Poliovirus receptor (PVR) in Homo sapiens (entries 1 to 226 of 679)

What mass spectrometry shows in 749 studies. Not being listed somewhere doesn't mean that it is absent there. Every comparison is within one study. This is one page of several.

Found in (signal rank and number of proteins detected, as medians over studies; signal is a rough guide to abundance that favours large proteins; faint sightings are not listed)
  urine — no. 150 of 990 (10 studies, middle half 120 to 180)
  IVF culture medium — no. 59 of 88 (1 study)
  outer annulus fibrosus — no. 270 of 1500 (1 study)
  nucleus pulposus — no. 210 of 830 (1 study)
  blood outgrowth endothelial cells — no. 840 of 8300 (1 study)
  induced hepatocytes — no. 750 of 5900 (1 study)
  amniotic fluid cells — no. 410 of 1800 (3 studies, 400 to 1300)
  3D intestinal model — no. 330 of 1100 (1 study)
  lung microvascular endothelial cells — no. 740 of 4600 (1 study)
  SK-MEL-2 cells — no. 880 of 6600 (1 study)
  NP/inner annulus fibrosus — no. 350 of 990 (1 study)
  blood plasma — no. 270 of 580 (8 studies, middle half 210 to 290)
  blood serum — no. 280 of 440 (4 studies, 240 to 360)
  JHOC-5 cells — no. 1100 of 6900 (2 studies, 1000 to 1300)
  H1975 cells — no. 770 of 3000 (1 study)
  MelJuSo cells — no. 1200 of 6700 (1 study)
  cardiac fibroblasts — no. 900 of 3900 (1 study)
  NCI-H2030 cells — no. 1100 of 5600 (2 studies, 930 to 1400)
  ECRF24 cells — no. 880 of 3300 (1 study)
  hepatocyte-like cells — no. 890 of 3300 (1 study)
  lung endothelial cells — no. 1400 of 8500 (1 study)
  BJ fibroblasts — no. 790 of 2500 (1 study)
  cerebrospinal fluid — no. 510 of 1000 (14 studies, middle half 480 to 560)
  cardiac endothelial cells — no. 1500 of 8400 (1 study)
  occipital artery — no. 1000 of 4200 (1 study)
  VL-17A cells — no. 1300 of 6100 (1 study)
  temporal artery — no. 1100 of 4200 (1 study)
  liver endothelial cells — no. 1600 of 8400 (1 study)
  aqueous humor — no. 670 of 1500 (2 studies, 590 to 750)
  3D intestinal model (Homo sapiens with Entamoeba histolytica) — no. 610 of 1200 (1 study)
  SK-N-BE(2) cells — no. 1600 of 7600 (1 study)
  HMEC-1 cells — no. 1100 of 3300 (1 study)
  H460 cells — no. 1000 of 3000 (1 study)
  HUVEC — no. 1400 of 6000 (7 studies, 880 to 2600)
  synovial fibroblasts — no. 870 of 2200 (1 study)
  kidney tubular epithelial cells — no. 1800 of 9200 (1 study)
  endothelial colony forming cells — no. 1800 of 8300 (1 study)
  Calu-3 cells — no. 1700 of 7400 (2 studies, 1600 to 1800)
  bone marrow stromal stem cells — no. 1200 of 3700 (1 study)
  pancreatic stellate cells — no. 1300 of 4200 (1 study)
  mature monocyte-derived dendritic cells (Homo sapiens with human herpesvirus 1) — no. 1200 of 3800 (1 study)
  RCC4 cells — no. 1600 of 6300 (1 study)
  mature monocyte-derived dendritic cells — no. 1200 of 3800 (1 study)
  foreskin fibroblasts — no. 1700 of 7200 (1 study)
  prostate tumor orthograft (Homo sapiens with Mus musculus) — no. 1100 of 3000 (1 study)
  CuFi-5 cells — no. 1200 of 3700 (1 study)
  MDA-MB-435 cells — no. 920 of 2000 (1 study)
  AGS cells — no. 1500 of 5300 (3 studies, 1400 to 2500)
  SUM159PT cells — no. 1600 of 6000 (4 studies, 1100 to 2700)
  CHP-212 cells — no. 920 of 1900 (1 study)
  HCT-15 cells — no. 1600 of 5900 (2 studies, 480 to 2700)
  follicular fluid — no. 660 of 980 (1 study)
  dermal lymphatic endothelial cells — no. 1400 of 4600 (1 study)
  mature monocyte-derived dendritic cells (Homo sapiens with human herpesvirus 2) — no. 1300 of 3800 (1 study)
  proximal tubular epithelial cells — no. 1700 of 6400 (1 study)
  SK-MEL-147 cells — no. 2000 of 8000 (1 study)
  LPS141 cells — no. 1800 of 6600 (1 study)
  Calu-3 cells (Homo sapiens with Severe acute respiratory syndrome coronavirus 2) — no. 1900 of 7400 (3 studies, 1900 to 3800)
  brain endothelial cells — no. 2000 of 8500 (1 study)
  hepatic stellate cells — no. 1800 of 6400 (1 study)
  bronchoalveolar lavage fluid — no. 980 of 2000 (3 studies, 740 to 2700)
  SK-MEL-28 cells — no. 1800 of 7000 (2 studies, 1700 to 2000)
  myoblasts — no. 1300 of 3400 (1 study)
  H1688 cells — no. 1000 of 2200 (1 study)
  umbilical vein endothelial cells — no. 1600 of 5400 (5 studies, 980 to 2700)
  SaOS-2 cells — no. 1900 of 7000 (1 study)
  EBC-1 cells — no. 1600 of 5000 (2 studies, 1000 to 2300)
  NCI-H838 cells — no. 1300 of 3100 (1 study)
  prostate cancer cells — no. 2100 of 8400 (2 studies, 2100 to 2200)
  myoblasts (Homo sapiens with Zika virus) — no. 1300 of 3300 (1 study)
  monocyte-derived mature dendritic cells (Homo sapiens with Human alphaherpesvirus 1) — no. 1500 of 3900 (1 study)
  BxPC-3 cells — no. 1400 of 3400 (2 studies)
  pancreatic cancer cells — no. 1800 of 5900 (2 studies, 1100 to 2500)
  colon organoids — no. 2000 of 6800 (1 study)
  kidney endothelial cells — no. 2200 of 8500 (1 study)
  22Rv1 cells — no. 1800 of 6000 (5 studies, 1600 to 3500)
  MV4-11 cells — no. 1800 of 5600 (2 studies, 1200 to 2400)
  OECM-1 cells — no. 2000 of 6700 (1 study)
  monocyte-derived mature dendritic cells — no. 1500 of 3900 (1 study)
  bronchial epithelial cells (Homo sapiens with Severe acute respiratory syndrome coronavirus 2) — no. 1800 of 5400 (1 study)
  A549-ACE2 cells — no. 1800 of 5700 (3 studies, 1100 to 3300)
  monocyte-derived mature dendritic cells (Homo sapiens with Human alphaherpesvirus 2) — no. 1500 of 3900 (1 study)
  NCI-H23 cells — no. 1900 of 6100 (2 studies, 1600 to 2300)
  RMG-1 cells — no. 1300 of 2500 (1 study)
  VCaP cells — no. 2000 of 6300 (2 studies, 940 to 3000)
  ERα-CALUX cells — no. 1700 of 4700 (1 study)
  A431 cells — no. 2200 of 7900 (3 studies, 1600 to 3300)
  A549-ACE2 cells (Homo sapiens with Severe acute respiratory syndrome-related coronavirus) — no. 1900 of 5700 (1 study)
  cancer-associated fibroblasts — no. 2100 of 6700 (2 studies, 2000 to 2100)
  liver sinusoidal endothelial cells — no. 2100 of 6800 (1 study)
  A549-ACE2 cells (Homo sapiens with Severe acute respiratory syndrome coronavirus 2) — no. 1900 of 5700 (3 studies, 1100 to 3200)
  WI-38 cells — no. 1300 of 2500 (1 study)
  bladder cancer cell lines — no. 1800 of 4900 (1 study)
  KM12C cells — no. 2100 of 6800 (1 study)
  mesenchymal stem cells — no. 2100 of 6800 (3 studies, 1300 to 2500)
  coronary artery smooth muscle cells — no. 1600 of 3600 (2 studies, 1500 to 1600)
  MD55A3 cells — no. 2300 of 7700 (1 study)
  RPE1 cells — no. 1600 of 3700 (4 studies, 930 to 3100)
  hTERT RPE-1 cells — no. 2300 of 7800 (2 studies, 1200 to 3400)
  AC16 cells — no. 2100 of 6500 (2 studies)
  aortic smooth muscle cells — no. 1900 of 5300 (1 study)
  aortic endothelial cells — no. 2000 of 6100 (2 studies, 1700 to 2400)
  iPSC-derived macrophages — no. 2500 of 9100 (1 study)
  H226 cells — no. 1500 of 3100 (1 study)
  OCI-AML3 cells — no. 1700 of 4300 (1 study)
  293T cells — no. 2300 of 7600 (1 study)
  Huh7 cells — no. 2200 of 7200 (11 studies, middle half 1200 to 3000)
  giant cell tumor of bone cells — no. 2300 of 7000 (1 study)
  bronchial epithelial cells — no. 1600 of 3600 (2 studies, 1200 to 2100)
  bronchial epithelial cells (Homo sapiens with Severe acute respiratory syndrome-related coronavirus) — no. 2000 of 5400 (1 study)
  Huh7 cells (Homo sapiens with Severe acute respiratory syndrome coronavirus 2) — no. 2400 of 7600 (1 study)
  hTERT-BJ-5ta fibroblasts — no. 1300 of 2300 (1 study)
  heart — no. 1800 of 4200 (1 study)
  NBL-S cells — no. 1700 of 3900 (1 study)
  U251 cells — no. 2000 of 5400 (3 studies, 1700 to 4100)
  KURAMOCHI cells — no. 2000 of 5100 (1 study)
  thoracic aorta — no. 2300 of 6800 (1 study)
  1321N1 cells — no. 2900 of 11000 (1 study)
  pancreatic islets — no. 2300 of 6900 (1 study)
  Huh7 xenograft tumor (Homo sapiens with Mus musculus) — no. 1800 of 4400 (1 study)
  NCI-H1975 cells — no. 2100 of 5500 (2 studies, 1600 to 2500)
  OV231 cells — no. 2400 of 7200 (1 study)
  Flp-In T-REx 293 cells — no. 2600 of 8300 (1 study)
  BE(2)-C cells — no. 2500 of 7400 (1 study)
  placenta barrier model — no. 2400 of 7000 (1 study)
  Kasumi-1 cells — no. 1900 of 4500 (1 study)
  KM12SM cells — no. 2400 of 6700 (1 study)
  HT-29 cells — no. 2500 of 7500 (5 studies, 2000 to 3000)
  TT cells — no. 2600 of 8100 (1 study)
  DKFZ-BT66 cells — no. 2200 of 5700 (1 study)
  BLM cells — no. 2600 of 7700 (1 study)
  bone marrow stromal cells — no. 1600 of 2800 (2 studies, 770 to 2300)
  EGI-1 cells — no. 2200 of 5800 (1 study)
  BT-20 cells — no. 2300 of 6000 (2 studies, 1900 to 2700)
  CaOV3 cells — no. 2100 of 5000 (1 study)
  293T cells (Homo sapiens with Severe acute respiratory syndrome coronavirus 2) — no. 2600 of 7600 (1 study)
  IMR-90 cells — no. 2500 of 7500 (1 study)
  DU145 cells — no. 2300 of 6200 (2 studies, 1900 to 2800)
  hepatocyte spheroids — no. 1800 of 3700 (1 study)
  QH cells — no. 1800 of 3500 (1 study)
  NCH82 cells — no. 1500 of 2600 (1 study)
  bone marrow mesenchymal stromal cells — no. 2100 of 4800 (2 studies, 1100 to 3100)
  HT-1080 cells — no. 2100 of 5000 (5 studies, 1500 to 2600)
  SK-BR-3 cells — no. 2000 of 4500 (2 studies, 1800 to 2200)
  A549 cells (Homo sapiens with Human adenovirus C serotype 5) — no. 2300 of 5600 (1 study)
  iPSC-derived cardioids — no. 2100 of 4600 (1 study)
  Huh7 cells (Homo sapiens with SARS coronavirus) — no. 2500 of 6500 (1 study)
  IGROV1 cells — no. 2200 of 5200 (1 study)
  SK-N-BE(2)-C cells — no. 2100 of 4700 (1 study)
  OMM2.3 cells — no. 1800 of 3300 (1 study)
  U2OS cells — no. 2500 of 6600 (13 studies, middle half 2100 to 3200)
  3D bone model — no. 1800 of 3300 (1 study)
  HEK293 Flp-In cells — no. 2900 of 8400 (1 study)
  A549 cells — no. 2500 of 6200 (25 studies, middle half 1400 to 3300)
  JJN-3 cells — no. 2900 of 8400 (1 study)
  fibroblasts — no. 2400 of 6000 (4 studies, 2100 to 4000)
  MDA-MB-231 cells — no. 2200 of 4900 (26 studies, middle half 1700 to 2900)
  NCI-H1650 cells — no. 1800 of 3300 (1 study)
  Caki-1 cells — no. 1800 of 3400 (1 study)
  urothelial tumor cells — no. 1900 of 3700 (1 study)
  HLE-B3 cells — no. 2200 of 4600 (1 study)
  SU.86.86 cells — no. 2800 of 7900 (1 study)
  hCMEC/D3 cells — no. 2400 of 5500 (2 studies, 1000 to 3700)
  myotubes — no. 1900 of 3700 (2 studies, 890 to 3000)
  HFF-1 cells (Homo sapiens with Human betaherpesvirus 5) — no. 2300 of 5100 (1 study)
  A549 cells (Homo sapiens with Influenza A virus) — no. 2700 of 7100 (4 studies, 2100 to 3300)
  left atrial appendage — no. 1500 of 2200 (1 study)
  H4 neuroglioma cells — no. 1900 of 3500 (1 study)
  SK-OV-3 cells — no. 2200 of 4800 (3 studies, 1800 to 3200)
  NCI-H292 cells — no. 2500 of 6000 (1 study)
  iPSC-derived endothelial cells — no. 2700 of 6700 (1 study)
  HK-2 cells (Homo sapiens with Severe acute respiratory syndrome coronavirus 2) — no. 2100 of 4300 (1 study)
  ES-2 cells — no. 2300 of 4800 (1 study)
  valve interstitial cells — no. 2800 of 7600 (1 study)
  brain microvascular endothelial cells — no. 2300 of 4900 (5 studies, 1800 to 2400)
  podocytes — no. 1800 of 2900 (1 study)
  MIA PaCa-2 cells — no. 2600 of 6500 (6 studies, 1800 to 4200)
  skin fibroblasts — no. 2200 of 4500 (6 studies, 1600 to 2600)
  HFFF-TERT fibroblasts (Homo sapiens with Human betaherpesvirus 5) — no. 2900 of 7800 (1 study)
  melanoma cells — no. 2800 of 7400 (1 study)
  SNU-387 cells — no. 2600 of 6300 (2 studies, 2500 to 2700)
  SW1463 cells — no. 3100 of 8600 (1 study)
  OE33 cells — no. 2200 of 4600 (2 studies, 2200 to 2300)
  ARPE-19 cells — no. 2700 of 6600 (2 studies, 1700 to 3700)
  astrocytes (Homo sapiens with Severe acute respiratory syndrome coronavirus 2) — no. 2500 of 5600 (1 study)
  LS180 cells — no. 3500 of 11000 (1 study)
  A549-hACE2 cells (Homo sapiens with Severe acute respiratory syndrome coronavirus 2) — no. 2700 of 6700 (1 study)
  epithelial cells — no. 1800 of 2900 (1 study)
  cardiac microtissue — no. 1900 of 3300 (1 study)
  choroid plexus organoids — no. 2700 of 6300 (1 study)
  KM12 cells — no. 2200 of 4300 (1 study)
  A549 cells (Homo sapiens with Influenza B virus) — no. 2500 of 5300 (1 study)
  gastric cancer cell lines — no. 2900 of 7500 (1 study)
  HCT116 cells — no. 2700 of 6500 (20 studies, middle half 2300 to 3200)
  Caki-2 cells — no. 1900 of 3300 (1 study)
  heart left ventricle — no. 2800 of 6800 (2 studies, 2400 to 3100)
  Hs 578T cells — no. 2500 of 5600 (2 studies, 2000 to 3100)
  A2780 cells — no. 2900 of 7300 (3 studies, 2800 to 4600)
  cholangiocytes — no. 2900 of 7500 (1 study)
  HUVEC-CS cells — no. 2600 of 5900 (1 study)
  coronary artery endothelial cells — no. 1900 of 3100 (3 studies, 800 to 2100)
  glioblastoma stem cells — no. 1700 of 2500 (1 study)
  endothelial cells — no. 2200 of 4300 (1 study)
  astrocytes (Homo sapiens with Human immunodeficiency virus 1 with Severe acute respiratory syndrome coronavirus 2) — no. 2600 of 5600 (1 study)
  WPMY-1 cells — no. 1900 of 3100 (1 study)
  OE19 cells — no. 2000 of 3200 (1 study)
  astrocytes — no. 2600 of 5600 (1 study)
  glioma stem cells — no. 2900 of 7000 (3 studies, 2400 to 5500)
  QBI-293 cells — no. 2900 of 7000 (1 study)
  left ventricle — no. 2600 of 5600 (4 studies, 2300 to 3100)
  A549 cells (Homo sapiens with Severe acute respiratory syndrome coronavirus 2) — no. 2300 of 4500 (3 studies, 1500 to 4000)
  urothelial tumoroids — no. 2100 of 3800 (1 study)
  low-grade serous ovarian carcinoma cell lines — no. 2600 of 5500 (1 study)
  HepG2 cells — no. 2900 of 7000 (14 studies, middle half 2300 to 3800)
  HBEC3-KT cells — no. 2400 of 4600 (1 study)
  U937 cells — no. 2600 of 5400 (2 studies, 1200 to 3900)
  osteoblasts — no. 3000 of 7100 (1 study)
  keratinocytes — no. 2300 of 4300 (3 studies, 2200 to 2600)
  intracellular in epithelial cells (Pseudomonas aeruginosa with Homo sapiens) — no. 2300 of 4200 (1 study)
  RPTEC/TERT1 cells — no. 2000 of 3300 (2 studies, 1800 to 2300)
  RKO cells — no. 2600 of 5200 (5 studies, 2300 to 4200)
  right atrium — no. 2600 of 5200 (2 studies)
  A549-hACE2 cells — no. 2900 of 6700 (1 study)
  bone marrow mesenchymal stem cells — no. 2700 of 5500 (2 studies, 2400 to 2900)
  left atrium — no. 2600 of 5300 (1 study)
  MDA-MB-468 cells — no. 3400 of 8800 (2 studies, 3100 to 3700)